## Targeted polar metabolites in the eye of adult zebrafish

Whole eyes were collected from adult zebrafish kept in autoclaved facility water as untreated controls in a study of gut microbiome depletion. Polar metabolites were extracted and measured by HILIC liquid chromatography–mass spectrometry in positive ion mode against a fixed panel of about thirty compounds.

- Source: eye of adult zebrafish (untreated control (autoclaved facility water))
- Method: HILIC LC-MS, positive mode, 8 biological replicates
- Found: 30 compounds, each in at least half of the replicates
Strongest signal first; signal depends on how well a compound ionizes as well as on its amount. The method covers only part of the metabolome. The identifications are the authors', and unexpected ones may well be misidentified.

rank	name
1	Creatine
2	Betaine
3	Guanine
4	Hypoxanthine
5	Phosphocholine
6	CAR 2:0
7	Carnitine
8	Citrulline
9	Deoxycarnitine
10	Inosine
11	Phosphocreatine
12	Adenosine
13	Creatinine
14	Hexanoic acid
15	1-Methylhistidine
16	3-Methylhistidine
17	Guanosine
18	N6,N6,N6-Trimethyllysine
19	Cystathionine
20	Cytidine
21	Adenine
22	4-Guanidinobutanoic acid
23	Trigonelline
24	Urocanic acid
25	2-Aminoadipic acid
26	N-Acetylglucosamine
27	4-Aminobenzoic acid
28	Pyridoxal
29	Guanidinoacetic acid
30	Ureidopropionic acid

Guanine and hypoxanthine rank just behind creatine and betaine, which fits the reflective guanine crystals that iridophores lay down in the fish eye.